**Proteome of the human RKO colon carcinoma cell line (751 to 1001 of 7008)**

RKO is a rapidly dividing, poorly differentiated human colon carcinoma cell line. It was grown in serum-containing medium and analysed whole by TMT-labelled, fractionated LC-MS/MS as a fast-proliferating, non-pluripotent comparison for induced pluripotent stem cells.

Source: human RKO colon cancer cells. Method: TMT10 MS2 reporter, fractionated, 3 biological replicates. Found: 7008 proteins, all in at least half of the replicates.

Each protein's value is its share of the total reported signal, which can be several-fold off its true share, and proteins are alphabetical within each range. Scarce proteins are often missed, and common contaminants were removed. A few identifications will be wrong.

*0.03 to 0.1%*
Gene	Protein id	Description
ABCE1	P61221	ATP-binding cassette sub-family E member 1
ACTR3	P61158	Actin-related protein 3
ADSL	P30566	Adenylosuccinate lyase
ANXA11	P50995	Annexin A11
API5	Q9BZZ5	Apoptosis inhibitor 5
ARHGEF2	Q92974	Rho guanine nucleotide exchange factor 2
ARID2	Q68CP9	AT-rich interactive domain-containing protein 2
BAG2	O95816	BAG family molecular chaperone regulator 2
BCAP29	Q9UHQ4	B-cell receptor-associated protein 29
BIRC6	Q9NR09	Dual E2 ubiquitin-conjugating enzyme/E3 ubiquitin-protein ligase BIRC6
CIP2A	Q8TCG1	Protein CIP2A
CNDP2	Q96KP4	Cytosolic non-specific dipeptidase
CPOX	P36551	Oxygen-dependent coproporphyrinogen-III oxidase, mitochondrial
CUX1	P39880	Homeobox protein cut-like 1
CYRIB	Q9NUQ9	CYFIP-related Rac1 interactor B
DDX39B	Q13838	Spliceosome RNA helicase DDX39B
DDX54	Q8TDD1	ATP-dependent RNA helicase DDX54
DLGAP5	Q15398	Disks large-associated protein 5
EIF2A	Q9BY44	Eukaryotic translation initiation factor 2A
EIF4A3	P38919	Eukaryotic initiation factor 4A-III
EIF4H	Q15056	Eukaryotic translation initiation factor 4H
EIF5A/EIF5AL1	P63241	Eukaryotic translation initiation factor 5A-1
ERBIN	Q96RT1	Erbin
ETF1	P62495	Eukaryotic peptide chain release factor subunit 1
EXOC8	Q8IYI6	Exocyst complex component 8
FAM91A1	Q658Y4	Protein FAM91A1
FHL2	Q14192	Four and a half LIM domains protein 2
FOXK1	P85037	Forkhead box protein K1
FUBP3	Q96I24	Far upstream element-binding protein 3
GBF1	Q92538	Golgi-specific brefeldin A-resistance guanine nucleotide exchange factor 1
GLS	O94925	Glutaminase kidney isoform, mitochondrial
GNAS	P63092	Guanine nucleotide-binding protein G(s) subunit alpha isoforms short
GSTO1	P78417	Glutathione S-transferase omega-1
GTF3C4	Q9UKN8	General transcription factor 3C polypeptide 4
HMGB1/HMGB1P1	P09429	High mobility group protein B1
IGF2BP2	Q9Y6M1	Insulin-like growth factor 2 mRNA-binding protein 2
IK	Q13123	Protein Red
LAS1L	Q9Y4W2	Ribosomal biogenesis protein LAS1L
LRRC47	Q8N1G4	Leucine-rich repeat-containing protein 47
MACROH2A1	O75367	Core histone macro-H2A.1
MACROH2A2	Q9P0M6	Core histone macro-H2A.2
MARCKS	P29966	Myristoylated alanine-rich C-kinase substrate
MDH1	P40925	Malate dehydrogenase, cytoplasmic
MORC3	Q14149	MORC family CW-type zinc finger protein 3
MYL12A/MYL12B	P19105	Myosin regulatory light chain 12A
NCAPH	Q15003	Condensin complex subunit 2
NCBP1	Q09161	Nuclear cap-binding protein subunit 1
NFKB1	P19838	Nuclear factor NF-kappa-B p105 subunit
NOC2L	Q9Y3T9	Nucleolar complex protein 2 homolog
NUP133	Q8WUM0	Nuclear pore complex protein Nup133
NXF1	Q9UBU9	Nuclear RNA export factor 1
PABPC4	Q13310	Polyadenylate-binding protein 4
PARN	O95453	Poly(A)-specific ribonuclease PARN
PDAP1	Q13442	28 kDa heat- and acid-stable phosphoprotein
PDIA6	Q15084	Protein disulfide-isomerase A6
PLCB3	Q01970	1-phosphatidylinositol 4,5-bisphosphate phosphodiesterase beta-3
PMPCB	O75439	Mitochondrial-processing peptidase subunit beta
POLR1B	Q9H9Y6	DNA-directed RNA polymerase I subunit RPA2
POR	P16435	NADPH--cytochrome P450 reductase
PPIL4	Q8WUA2	Peptidyl-prolyl cis-trans isomerase-like 4
PRDX3	P30048	Thioredoxin-dependent peroxide reductase, mitochondrial
PRKAR2A	P13861	cAMP-dependent protein kinase type II-alpha regulatory subunit
PSMD11	O00231	26S proteasome non-ATPase regulatory subunit 11
PSME3	P61289	Proteasome activator complex subunit 3
PTK7	Q13308	Inactive tyrosine-protein kinase 7
RAD23B	P54727	UV excision repair protein RAD23 homolog B
RALY	Q9UKM9	RNA-binding protein Raly
RAN	P62826	GTP-binding nuclear protein Ran
RBM12	Q9NTZ6	RNA-binding protein 12
RBM25	P49756	RNA-binding protein 25
RCN1	Q15293	Reticulocalbin-1
RPL12	P30050	Large ribosomal subunit protein uL11
RPL13	P26373	Large ribosomal subunit protein eL13
RPS19	P39019	Small ribosomal subunit protein eS19
RRP1	P56182	Ribosomal RNA processing protein 1 homolog A
RTRAF	Q9Y224	RNA transcription, translation and transport factor protein
RUFY1	Q96T51	RUN and FYVE domain-containing protein 1
SAE1	Q9UBE0	SUMO-activating enzyme subunit 1
SARS1	P49591	Serine--tRNA ligase, cytoplasmic
SART1	O43290	U4/U6.U5 tri-snRNP-associated protein 1
SEPTIN11	Q9NVA2	Septin-11
SERPINE1	P05121	Plasminogen activator inhibitor 1
SMARCE1	Q969G3	SWI/SNF-related matrix-associated actin-dependent regulator of chromatin subfamily E member 1
SRSF6	Q13247	Serine/arginine-rich splicing factor 6
STK10	O94804	Serine/threonine-protein kinase 10
STOML2	Q9UJZ1	Stomatin-like protein 2, mitochondrial
STRBP	Q96SI9	Spermatid perinuclear RNA-binding protein
SUCLG2	Q96I99	Succinate--CoA ligase [GDP-forming] subunit beta, mitochondrial
SUGT1	Q9Y2Z0	Protein SGT1 homolog
SYNE2	Q8WXH0	Nesprin-2
TCEA1	P23193	Transcription elongation factor A protein 1
THUMPD1	Q9NXG2	THUMP domain-containing protein 1
TNPO1	Q92973	Transportin-1
TRIP11	Q15643	Thyroid receptor-interacting protein 11
TXN	P10599	Thioredoxin
UTP15	Q8TED0	U3 small nucleolar RNA-associated protein 15 homolog
UTRN	P46939	Utrophin
VDAC1	P21796	Non-selective voltage-gated ion channel VDAC1
VPS35	Q96QK1	Vacuolar protein sorting-associated protein 35
VRK1	Q99986	Serine/threonine-protein kinase VRK1
VWA8	A3KMH1	von Willebrand factor A domain-containing protein 8
XPNPEP1	Q9NQW7	Xaa-Pro aminopeptidase 1
YWHAH	Q04917	14-3-3 protein eta
YWHAQ	P27348	14-3-3 protein theta
ZC3H14	Q6PJT7	Zinc finger CCCH domain-containing protein 14

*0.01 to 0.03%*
Symbol	Accession	Description
A0A1W2PNV4	A0A1W2PNV4	Actin-related protein 2/3 complex subunit 1A
ACADM	P11310	Medium-chain specific acyl-CoA dehydrogenase, mitochondrial
ACADVL	P49748	Very long-chain specific acyl-CoA dehydrogenase, mitochondrial
ACO2	Q99798	Aconitate hydratase, mitochondrial
ADK	P55263	Adenosine kinase
ADNP	Q9H2P0	Activity-dependent neuroprotector homeobox protein
AGK	Q53H12	Acylglycerol kinase, mitochondrial
AGO2	Q9UKV8	Protein argonaute-2
AHCYL1	O43865	S-adenosylhomocysteine hydrolase-like protein 1
AMPD2	Q01433	AMP deaminase 2
ANKLE2	Q86XL3	Ankyrin repeat and LEM domain-containing protein 2
ANXA7	P20073	Annexin A7
AP2M1	Q96CW1	AP-2 complex subunit mu
APEX1	P27695	DNA repair nuclease/redox regulator APEX1
ARFGAP3	Q9NP61	ADP-ribosylation factor GTPase-activating protein 3
ARHGEF1	Q92888	Rho guanine nucleotide exchange factor 1
ARHGEF7	Q14155	Rho guanine nucleotide exchange factor 7
ASAP1	Q9ULH1	Arf-GAP with SH3 domain, ANK repeat and PH domain-containing protein 1
ASNS	P08243	Asparagine synthetase [glutamine-hydrolyzing]
ATP1B3	P54709	Sodium/potassium-transporting ATPase subunit beta-3
ATXN2	Q99700	Ataxin-2
BOD1L1	Q8NFC6	Biorientation of chromosomes in cell division protein 1-like 1
BOP1	Q14137	Ribosome biogenesis protein BOP1
C2CD2	Q9Y426	C2 domain-containing protein 2
CCDC124	Q96CT7	Coiled-coil domain-containing protein 124
CCDC6	Q16204	Coiled-coil domain-containing protein 6
CDC42	P60953	Cell division control protein 42 homolog
CDC5L	Q99459	Cell division cycle 5-like protein
CDV3	Q9UKY7	Protein CDV3 homolog
CERT1	Q9Y5P4	Ceramide transfer protein
CGAS	Q8N884	Cyclic GMP-AMP synthase
CHCHD3	Q9NX63	MICOS complex subunit MIC19
COPS3	Q9UNS2	COP9 signalosome complex subunit 3
COPS4	Q9BT78	COP9 signalosome complex subunit 4
CRYBG3	Q68DQ2	Very large A-kinase anchor protein
CTNNA1	P35221	Catenin alpha-1
CUL4B	Q13620	Cullin-4B
DEK	P35659	Protein DEK
DNM2	P50570	Dynamin-2
DRG1	Q9Y295	Developmentally-regulated GTP-binding protein 1
ECHS1	P30084	Enoyl-CoA hydratase, mitochondrial
FKBP15	Q5T1M5	FK506-binding protein 15
FLNC	Q14315	Filamin-C
FNDC3A	Q9Y2H6	Fibronectin type-III domain-containing protein 3A
FRG1	Q14331	Protein FRG1
FTSJ3	Q8IY81	pre-rRNA 2'-O-ribose RNA methyltransferase FTSJ3
G6PD	P11413	Glucose-6-phosphate 1-dehydrogenase
GATAD2A	Q86YP4	Transcriptional repressor p66-alpha
GLRX3	O76003	Glutaredoxin-3
GNL2	Q13823	Nucleolar GTP-binding protein 2
GPATCH4	Q5T3I0	G patch domain-containing protein 4
GRPEL1	Q9HAV7	GrpE protein homolog 1, mitochondrial
GTF2F2	P13984	General transcription factor IIF subunit 2
HDAC1	Q13547	Histone deacetylase 1
HIP1R	O75146	Huntingtin-interacting protein 1-related protein
HNRNPAB	Q99729	Heterogeneous nuclear ribonucleoprotein A/B
HNRNPUL2	Q1KMD3	Heterogeneous nuclear ribonucleoprotein U-like protein 2
HOOK1	Q9UJC3	Protein Hook homolog 1
HOOK3	Q86VS8	Protein Hook homolog 3
ILK	Q13418	Scaffold protein ILK
IPO4	Q8TEX9	Importin-4
KRR1	Q13601	KRR1 small subunit processome component homolog
LARP4	Q71RC2	La-related protein 4
LRPAP1	P30533	Alpha-2-macroglobulin receptor-associated protein
LRRC59	Q96AG4	Leucine-rich repeat-containing protein 59
MAD1L1	Q9Y6D9	Mitotic spindle assembly checkpoint protein MAD1
MAD2L1	Q13257	Mitotic spindle assembly checkpoint protein MAD2A
MAP2K3	P46734	Dual specificity mitogen-activated protein kinase kinase 3
MAT2A	P31153	S-adenosylmethionine synthase isoform type-2
MPHOSPH10	O00566	U3 small nucleolar ribonucleoprotein protein MPP10
MPRIP	Q6WCQ1	Myosin phosphatase Rho-interacting protein
MRPS22	P82650	Small ribosomal subunit protein mS22
MRTO4	Q9UKD2	mRNA turnover protein 4 homolog
MYCBP2	O75592	E3 ubiquitin-protein ligase MYCBP2
NAP1L1	P55209	Nucleosome assembly protein 1-like 1
NCDN	Q9UBB6	Neurochondrin
NOC3L	Q8WTT2	Nucleolar complex protein 3 homolog
NOMO3	P69849	BOS complex subunit NOMO3
NUP98	P52948	Nuclear pore complex protein Nup98-Nup96
OGT	O15294	UDP-N-acetylglucosamine--peptide N-acetylglucosaminyltransferase 110 kDa subunit
PACSIN2	Q9UNF0	Protein kinase C and casein kinase substrate in neurons protein 2
PAK2	Q13177	Serine/threonine-protein kinase PAK 2
PAPOLA	P51003	Poly(A) polymerase alpha
PARP14	Q460N5	Protein mono-ADP-ribosyltransferase PARP14
PBDC1	Q9BVG4	Protein PBDC1
PFKP	Q01813	ATP-dependent 6-phosphofructokinase, platelet type
PGM3	O95394	Phosphoacetylglucosamine mutase
PHB1	P35232	Prohibitin 1
POLR1A	O95602	DNA-directed RNA polymerase I subunit RPA1
PPA2	Q9H2U2	Inorganic pyrophosphatase 2, mitochondrial
PPFIA1	Q13136	Liprin-alpha-1
PRMT5	O14744	Protein arginine N-methyltransferase 5
PRP4K	Q13523	Serine/threonine-protein kinase PRP4 homolog
PSMA3	P25788	Proteasome subunit alpha type-3
PSMA4	P25789	Proteasome subunit alpha type-4
PSMA6	P60900	Proteasome subunit alpha type-6
PSMC6	P62333	26S proteasome regulatory subunit 10B
PSMD13	Q9UNM6	26S proteasome non-ATPase regulatory subunit 13
PSME4	Q14997	Proteasome activator complex subunit 4
PUS1	Q9Y606	Pseudouridylate synthase 1 homolog
QSER1	Q2KHR3	Glutamine and serine-rich protein 1
QSOX2	Q6ZRP7	Sulfhydryl oxidase 2
RAB13	P51153	Ras-related protein Rab-13
RAB3GAP2	Q9H2M9	Rab3 GTPase-activating protein non-catalytic subunit
RB1	P06400	Retinoblastoma-associated protein
RBBP6	Q7Z6E9	E3 ubiquitin-protein ligase RBBP6
RBM10	P98175	RNA-binding protein 10
RBM19	Q9Y4C8	Probable RNA-binding protein 19
RBM26	Q5T8P6	RNA-binding protein 26
RBM34	P42696	RNA-binding protein 34
RBM39	Q14498	RNA-binding protein 39
RPL15	P61313	Large ribosomal subunit protein eL15
RPL18A	Q02543	Large ribosomal subunit protein eL20
RPL24	P83731	Large ribosomal subunit protein eL24
RPL28	P46779	Large ribosomal subunit protein eL28
RPL31	P62899	Large ribosomal subunit protein eL31
RPS7	P62081	Small ribosomal subunit protein eS7
RPS8	P62241	Small ribosomal subunit protein eS8
RRP9	O43818	U3 small nucleolar RNA-interacting protein 2
SAP18	O00422	Histone deacetylase complex subunit SAP18
SARNP	P82979	SAP domain-containing ribonucleoprotein
SCAF4	O95104	SR-related and CTD-associated factor 4
SDHA	P31040	Succinate dehydrogenase [ubiquinone] flavoprotein subunit, mitochondrial
SEPTIN9	Q9UHD8	Septin-9
SERPINB8	P50452	Serpin B8
SIN3A	Q96ST3	Paired amphipathic helix protein Sin3a
SNRPA	P09012	U1 small nuclear ribonucleoprotein A
SPATS2L	Q9NUQ6	SPATS2-like protein
SPTLC2	O15270	Serine palmitoyltransferase 2
SRSF3	P84103	Serine/arginine-rich splicing factor 3
STK24	Q9Y6E0	Serine/threonine-protein kinase 24
SUCLA2	Q9P2R7	Succinate--CoA ligase [ADP-forming] subunit beta, mitochondrial
SUPT5H	O00267	Transcription elongation factor SPT5
TBL3	Q12788	Transducin beta-like protein 3
TDRD7	Q8NHU6	Tudor domain-containing protein 7
TES	Q9UGI8	Testin
TOR1AIP2	Q8NFQ8	Torsin-1A-interacting protein 2
TPT1	P13693	Translationally-controlled tumor protein
TPX2	Q9ULW0	Targeting protein for Xklp2
TSFM	P43897	Elongation factor Ts, mitochondrial
TXNL1	O43396	Thioredoxin-like protein 1
UBE2M	P61081	NEDD8-conjugating enzyme Ubc12
VDAC3	Q9Y277	Non-selective voltage-gated ion channel VDAC3
WASHC2C	Q9Y4E1	WASH complex subunit 2C
WDR44	Q5JSH3	WD repeat-containing protein 44
YWHAG	P61981	14-3-3 protein gamma